**Candida albicans orf19.10054 (TPR-like protein) [Q5A9E7]**

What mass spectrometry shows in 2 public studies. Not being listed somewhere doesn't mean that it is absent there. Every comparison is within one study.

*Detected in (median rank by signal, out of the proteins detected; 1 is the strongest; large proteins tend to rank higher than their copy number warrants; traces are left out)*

- cultured cells: no. 1300 of 3300 (1 study)
- bone marrow-derived macrophages (Mus musculus with Candida albicans): no. 2700 of 9300 (1 study)

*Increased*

- Candida albicans SC5314 cells | Lee medium vs YNB minimal medium | 2x (n=4)